# MICAL-like protein 2 (MICALL2), Homo sapiens (entries 1 to 156 of 312)

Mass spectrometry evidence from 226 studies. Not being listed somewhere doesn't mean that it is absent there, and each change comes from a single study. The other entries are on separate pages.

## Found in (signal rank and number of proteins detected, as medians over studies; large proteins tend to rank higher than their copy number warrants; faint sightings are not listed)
- MD55A3 cells: #580 of 7700 (1 study)
- urothelial cells: #1200 of 7500 (1 study)
- urothelial cells (Homo sapiens with BK polyomavirus): #1200 of 7500 (1 study)
- breast: #1400 of 7300 (1 study)
- spleen: #960 of 3200 (1 study)
- A-498 cells: #1500 of 7400 (1 study)
- SW1463 cells: #1700 of 8600 (1 study)
- carotid atherosclerotic plaque: #1300 of 4400 (1 study)
- colorectal adenoma: #1600 of 5200 (2 studies, 370 to 2800)
- BT-20 cells: #2100 of 8100 (1 study)
- Merkel cell carcinoma xenograft tumor (Homo sapiens with Mus musculus): #2400 of 11000 (1 study)
- ileum: #1400 of 3500 (1 study)
- pancreatic tumor: #2400 of 8200 (2 studies, 2200 to 2500)
- blood: #1500 of 3400 (1 study)
- LS180 cells: #2800 of 11000 (1 study)
- osteoblasts: #2200 of 7100 (1 study)
- umbilical vein endothelial cells: #2100 of 6200 (2 studies, 1200 to 3100)
- imBMEP-A cells: #1700 of 3500 (1 study)
- SK-BR-3 cells: #2200 of 5700 (2 studies, 2100 to 2200)
- platelets: #1800 of 3800 (2 studies, 1100 to 2500)
- neutrophils: #1500 of 2500 (1 study)
- fibroblasts (Homo sapiens with Murine respirovirus): #2600 of 7300 (1 study)
- kidney tubular epithelial cells: #2900 of 9200 (1 study)
- bone marrow mesenchymal stromal cells: #2300 of 5800 (1 study)
- valve interstitial cells: #2700 of 7600 (1 study)
- head and neck squamous cell carcinoma tumor: #3000 of 9200 (1 study)
- AsPC-1 cells: #2600 of 6700 (1 study)
- bronchial epithelial cells: #2400 of 5500 (1 study)
- bone marrow mesenchymal stem cells: #2700 of 7100 (1 study)
- keratinocytes: #2200 of 4400 (2 studies, 2000 to 2300)
- MRC-5 cells: #2600 of 5900 (1 study)
- prostate cancer organoids: #2800 of 7100 (1 study)
- hepatic stellate cells: #2700 of 6400 (1 study)
- ARPE-19 cells: #3100 of 8300 (1 study)
- MRC-5 cells (Homo sapiens with Simian adenovirus Y25 with Severe acute respiratory syndrome coronavirus 2): #2700 of 5900 (1 study)
- MIA PaCa-2 cells: #3000 of 7300 (2 studies, 2300 to 3700)
- mesenchymal stem cells: #2900 of 6900 (2 studies, 2700 to 3200)
- renal proximal tubular epithelial cells: #3100 of 7500 (1 study)
- tumor: #2800 of 6200 (1 study)
- bronchial epithelial cells (Homo sapiens with Severe acute respiratory syndrome-related coronavirus): #2600 of 5400 (1 study)
- blood platelets: #2200 of 3700 (2 studies, 2000 to 2400)
- brain microvascular endothelial cells: #2800 of 6300 (2 studies, 1100 to 4600)
- synovial fibroblasts: #2800 of 6000 (1 study)
- SUM159PT cells: #2900 of 6400 (3 studies, 1500 to 3800)
- fibroblasts: #3000 of 7000 (2 studies, 2500 to 3500)
- K562 cells: #2900 of 6100 (15 studies, middle half 2500 to 3600)
- bronchial epithelial cells (Homo sapiens with Severe acute respiratory syndrome coronavirus 2): #2800 of 5400 (1 study)
- 22Rv1 cells: #2900 of 6100 (2 studies, 2800 to 3100)
- renal proximal tubular epithelial cells (Homo sapiens with BK polyomavirus): #3300 of 7500 (1 study)
- HFFF2 cells: #3200 of 6700 (1 study)
- UT-7 cells: #3000 of 5900 (1 study)
- iPSC-derived astrocytes (Homo sapiens with JC polyomavirus): #3400 of 7600 (1 study)
- U2OS cells: #3300 of 7400 (7 studies, 1500 to 5000)
- Hs 578T cells: #2900 of 5500 (1 study)
- H441 cells: #3400 of 7600 (1 study)
- HFFF-TERT fibroblasts (Homo sapiens with human cytomegalovirus): #3400 of 7300 (1 study)
- A549 cells (Homo sapiens with Influenza A virus): #3700 of 8600 (1 study)
- astrocytes: #3000 of 5600 (1 study)
- mesangial cells: #3300 of 6800 (1 study)
- giant cell tumor of bone cells: #3400 of 7000 (1 study)
- glioma stem cells: #3700 of 8500 (2 studies, 2900 to 4600)
- SNU-C5 cells (Homo sapiens with Escherichia coli): #3900 of 9100 (1 study)
- metastatic pancreatic ductal adenocarcinoma tumor: #3400 of 7000 (1 study)
- pancreatic neuroendocrine neoplasm: #3400 of 7000 (1 study)
- soleus muscle: #3100 of 5800 (1 study)
- cardiac fibroblasts: #2600 of 3900 (1 study)
- intestinal organoid monolayers (Homo sapiens with microbial community): #3300 of 6300 (1 study)
- Calu-3 cells: #3600 of 7400 (2 studies)
- Calu-3 cells (Homo sapiens with Severe acute respiratory syndrome coronavirus 2): #3600 of 7400 (3 studies, 1900 to 3600)
- cancer-associated fibroblasts: #3400 of 6700 (2 studies, 2600 to 4300)
- H4 cells: #3000 of 5100 (1 study)
- MCF7 and T47D cells: #3600 of 7400 (1 study)
- BT-474 cells: #3700 of 7700 (2 studies, 1800 to 5700)
- SNU-C5 cells: #3800 of 8000 (1 study)
- ERα-CALUX cells: #2900 of 4700 (1 study)
- lung tumor: #3500 of 6800 (2 studies, 3200 to 3900)
- MCF7 cells: #3800 of 7800 (9 studies, middle half 3400 to 4700)
- EBC-1 cells: #3700 of 7100 (1 study)
- colon goblet cells: #3600 of 6800 (1 study)
- bile duct: #3000 of 4600 (1 study)
- colon: #3300 of 5600 (2 studies, 2600 to 4000)
- SW480 cells: #3800 of 7500 (2 studies, 3600 to 4000)
- OVCAR-8 cells: #3600 of 6600 (1 study)
- liver sinusoidal endothelial cells: #3700 of 6800 (1 study)
- HFFF-TERT fibroblasts (Homo sapiens with Human betaherpesvirus 5): #3900 of 7800 (1 study)
- anterior lens capsule: #3300 of 5500 (1 study)
- GP2d cells: #3500 of 6200 (1 study)
- colon organoids: #3900 of 7400 (1 study)
- SW1990 cells: #3800 of 7000 (1 study)
- low-grade serous ovarian carcinoma cell lines: #3300 of 5500 (1 study)
- astrocytes (Homo sapiens with Human immunodeficiency virus 1 with Severe acute respiratory syndrome coronavirus 2): #3400 of 5600 (1 study)
- tonsil: #3200 of 5000 (1 study)
- colorectal tumor: #4500 of 10000 (1 study)
- astrocytes (Homo sapiens with Severe acute respiratory syndrome coronavirus 2): #3400 of 5600 (1 study)
- blood outgrowth endothelial cells: #4200 of 8300 (1 study)
- jejunal enterocytes: #3600 of 6200 (1 study)
- GAMG cells: #3800 of 7000 (2 studies, 3500 to 4100)
- A549 cells: #3900 of 7300 (7 studies, 220 to 6400)
- glioblastoma cells: #3900 of 7200 (3 studies, 3600 to 4300)
- THP-1 cells: #3400 of 5400 (2 studies, 2600 to 4200)
- DLD-1 cells: #3700 of 6400 (2 studies, 2600 to 4700)
- THP-1 macrophages: #3900 of 7100 (1 study)
- thoracic aorta: #3800 of 6800 (1 study)
- N/TERT-1 keratinocytes: #3800 of 6900 (1 study)
- adrenal gland: #3900 of 6900 (2 studies, 3500 to 4300)
- proximal tubular epithelial cells: #3700 of 6400 (1 study)
- A549-ACE2 cells (Homo sapiens with Severe acute respiratory syndrome coronavirus 2): #3700 of 6300 (1 study)
- enteroids: #3700 of 6300 (1 study)
- PANC-1 cells: #4100 of 7800 (3 studies, 3700 to 4600)
- THP-1 macrophages (Homo sapiens with Vaccinia virus): #4000 of 7200 (1 study)
- DKFZ-BT66 cells: #3600 of 5700 (1 study)
- gastric cancer cell lines: #4100 of 7500 (1 study)
- lung: #4700 of 9800 (2 studies, 4100 to 5300)
- 1321N1 cells: #4900 of 11000 (1 study)
- pelvis bone marrow: #3500 of 5500 (1 study)
- Huh7 cells: #4500 of 9100 (2 studies, 3200 to 5900)
- transplanted colon organoids: #3900 of 6700 (1 study)
- MDA-MB-231 cells: #3900 of 6500 (8 studies, middle half 3400 to 4400)
- esophagus: #3700 of 5900 (2 studies, 3600 to 3800)
- HaCaT cells (Homo sapiens with Human alphaherpesvirus 1): #3900 of 6600 (1 study)
- fibroblasts (Homo sapiens with Human betaherpesvirus 5): #4000 of 6900 (1 study)
- PNT1A cells: #3500 of 5300 (1 study)
- PC-3 cells: #4100 of 7000 (2 studies, 3100 to 5100)
- LX-2 cells: #4200 of 7300 (2 studies, 4000 to 4400)
- liver spheroids: #3800 of 5900 (1 study)
- TIG-3 cells: #4000 of 6700 (1 study)
- T47D cells: #3900 of 6200 (2 studies, 3700 to 4200)
- A549-ACE2 cells: #4000 of 6300 (1 study)
- H460 cells: #4100 of 6500 (1 study)
- MDA-MB-468 cells: #4100 of 6700 (3 studies, 2000 to 4300)
- cardiac endothelial cells: #4600 of 8400 (1 study)
- MDA-MB-231-LM2 cells: #3800 of 5600 (1 study)
- cancer cell lines: #4100 of 6600 (1 study)
- jejunal mucosa: #4100 of 6400 (1 study)
- HCCLM3 cells: #3900 of 5800 (1 study)
- dermal fibroblasts: #3900 of 5900 (3 studies, 3700 to 5500)
- Caco-2 cells (Homo sapiens with Severe acute respiratory syndrome coronavirus 2): #4400 of 7400 (1 study)
- Caco-2 cells: #4400 of 7400 (1 study)
- NCI-H1975 cells: #4600 of 7900 (1 study)
- pericytes (Homo sapiens with Human immunodeficiency virus 1 with Severe acute respiratory syndrome coronavirus 2): #4200 of 6500 (1 study)
- cultured breast cell line: #4300 of 6900 (1 study)
- pericytes (Homo sapiens with Severe acute respiratory syndrome coronavirus 2): #4200 of 6500 (1 study)
- HaCaT cells: #4200 of 6600 (1 study)
- SU.86.86 cells: #4600 of 7900 (1 study)
- pericytes: #4200 of 6500 (1 study)
- pancreas: #4100 of 6200 (1 study)
- LM2 cells: #4400 of 7100 (1 study)
- Hep3B2.1-7 cells: #4300 of 6600 (1 study)
- HEL92.1.7 cells: #4000 of 5800 (1 study)
- monocyte-derived macrophages: #4200 of 6300 (2 studies, 4000 to 4500)
- HT-29 cells: #5100 of 9100 (3 studies, 1700 to 5700)
- colon cancer cells: #4200 of 6100 (1 study)
- WM239A cells: #4500 of 7200 (1 study)
- osteosarcoma cells: #4500 of 7100 (1 study)
- MCF10A cells: #4400 of 6400 (2 studies, 3800 to 4900)
- A431 cells: #4900 of 8000 (2 studies, 4600 to 5200)